## Effect of smooth-muscle Srf deletion on the mouse aorta proteome during angiotensin II infusion

Srf was deleted in arterial smooth muscle using a tamoxifen-inducible Itga8-CreERT2 driver. Twelve weeks after tamoxifen, both knockout and Cre-negative control mice received angiotensin II by osmotic minipump for four weeks, and their whole aortas were compared. SRF drives the smooth muscle contractile program, while angiotensin II causes hypertension and aortic remodelling.

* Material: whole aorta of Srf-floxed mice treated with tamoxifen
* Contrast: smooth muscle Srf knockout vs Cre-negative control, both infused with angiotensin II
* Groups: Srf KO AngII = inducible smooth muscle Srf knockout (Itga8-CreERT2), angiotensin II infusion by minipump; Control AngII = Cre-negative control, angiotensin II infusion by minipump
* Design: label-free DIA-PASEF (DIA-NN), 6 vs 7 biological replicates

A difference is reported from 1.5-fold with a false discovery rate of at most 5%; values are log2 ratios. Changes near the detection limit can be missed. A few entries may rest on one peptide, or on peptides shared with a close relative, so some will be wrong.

Of 4536 proteins tested, 10 were higher and 1 lower in “Srf KO AngII” than in “Control AngII”.

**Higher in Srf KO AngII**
gene_name	accession	name	log2_ratio	consistent_replicates
Ano1	Q8BHY3	Anoctamin-1	+1.4	6/6
Lypd8l	Q6YI28	EP1	+1.4	6/6
Limch1	Q3UH68	LIM and calponin homology domains-containing protein 1	+1.2	6/6
Olfml2a	Q8BHP7	Olfactomedin-like protein 2A	+1.0	6/6
Flnb	Q80X90	Filamin-B	+0.9	6/6
Serpine1	P22777	Plasminogen activator inhibitor 1	+0.9	6/6
Itga7	Q61738	Integrin alpha-7	+0.9	6/6
Fabp3	P11404	Fatty acid-binding protein, heart	+0.8	6/6
Kank4	Q6P9J5	KN motif and ankyrin repeat domain-containing protein 4	+0.7	6/6
Serpine2	Q07235	Glia-derived nexin	+0.7	6/6

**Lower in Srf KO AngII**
symbol	accession	protein_name	log2_ratio	consistent_replicates
Sparcl1	P70663	SPARC-like protein 1	-0.9	6/6

A handful of proteins differ between genotypes under angiotensin II. Those that do include plasminogen activator inhibitor 1, glia-derived nexin, anoctamin-1 and filamin-B, which are higher in the knockout, and SPARC-like protein 1, which is lower.